# Caenorhabditis elegans lex-1 (Tat-binding homolog 7)

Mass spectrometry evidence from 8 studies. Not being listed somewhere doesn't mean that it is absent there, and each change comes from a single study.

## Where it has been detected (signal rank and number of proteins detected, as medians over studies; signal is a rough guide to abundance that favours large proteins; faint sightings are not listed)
embryo [no. 1200 of 1900 (1 study)]
whole animal [no. 3000 of 6000 (1 study)]
whole organism [no. 3000 of 5200 (2 studies, 2900 to 3000)]

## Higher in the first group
insoluble protein aggregates from Caenorhabditis elegans | day 6 vs day 0, wild type | 2.7-fold (n=3)
whole Caenorhabditis elegans worms | ufd-3 mutant vs wild type | 2.3-fold (n=3)
whole adult C. elegans worms | day 15 vs day 1 of adulthood, wild type | 1.9-fold (n=4)
whole 4-day-old adult Caenorhabditis elegans EG1285 unc-47p::GFP GABAergic reporter worms | 200 µg/mL silica nanoparticles vs water mock control | 2.2-fold (n=6)
1-day-old adult Caenorhabditis elegans sek-1 mutant worms | cisplatin (300 ug/ml, 6 h) vs untreated, in sek-1 mutants | 1.4-fold (n=4)